Pxylp1 2-phosphoxylose phosphatase 1, Rattus norvegicus [Q66H78]

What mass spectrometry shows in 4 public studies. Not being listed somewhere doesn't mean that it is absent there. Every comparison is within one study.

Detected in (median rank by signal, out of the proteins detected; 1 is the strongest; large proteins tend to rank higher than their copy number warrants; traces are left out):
- neurointermediate lobe of pituitary — #4800 of 7800 (1 study)
- INS-1E cells — #6100 of 10000 (1 study)

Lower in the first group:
- membrane-enriched fraction of rat L6 myoblast cell line differentiated into myotubes | 3 days of differentiation vs undifferentiated myoblasts | 1.5-fold (n=3)
- membrane-enriched fraction of rat L6 myoblast cell line differentiated into myotubes | 7-day myotubes vs undifferentiated myoblasts | 2.1-fold (n=3)
- rat RCS chondrosarcoma cells | Torin1 vs untreated, wild type | 2-fold (n=4)
- rat RCS chondrosarcoma cells | Torin1 vs untreated, Fam134a knockout | 1.8-fold (n=4)
- rat RCS chondrosarcoma cells | Torin1 vs untreated, Tex264 knockout | 1.8-fold (n=4)

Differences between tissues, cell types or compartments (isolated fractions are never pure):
- Rattus norvegicus INS-1E cells | membrane fraction vs total lysate | 1.7-fold higher (n=3)